== secY Protein translocase subunit SecY, Flavobacterium johnsoniae ==

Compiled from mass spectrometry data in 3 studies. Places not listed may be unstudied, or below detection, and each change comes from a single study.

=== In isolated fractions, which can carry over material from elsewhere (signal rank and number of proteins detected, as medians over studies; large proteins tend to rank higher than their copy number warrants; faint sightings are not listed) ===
cultured cells, membranes — rank 54 of 1700 (2 studies, 48 to 59)
cultured cells, outer membrane — rank 200 of 1800 (1 study)
cultured cells, soluble fraction — rank 240 of 2400 (1 study)